== NCU01283 – Uncharacterized protein, Neurospora crassa ==

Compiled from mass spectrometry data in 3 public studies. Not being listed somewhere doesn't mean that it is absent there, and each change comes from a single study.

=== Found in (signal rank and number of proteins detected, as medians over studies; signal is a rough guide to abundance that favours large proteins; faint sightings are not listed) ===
cultured cells | #1000 of 3200 (2 studies, 860 to 1200)
conidia | #1400 of 3600 (1 study)
mycelium | #2000 of 3600 (1 study)